# sh3bgrl3 (SH3 domain binding glutamic acid-rich protein like 3), Danio rerio

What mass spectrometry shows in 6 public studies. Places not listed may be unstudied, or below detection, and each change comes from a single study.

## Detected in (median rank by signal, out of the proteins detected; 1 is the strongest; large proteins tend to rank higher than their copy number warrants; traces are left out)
  endothelial cells	rank 330 of 2000 (1 study)
  liver	rank 890 of 5200 (1 study)
  tectum and habenula	rank 370 of 720 (1 study)
  telencephalon	rank 460 of 700 (1 study)
  larval trunk	rank 1800 of 5700 (1 study)
  ventricle	rank 1900 of 5000 (1 study)
  PAC2 cells	rank 2400 of 6400 (1 study)
  atrium	rank 2600 of 5300 (1 study)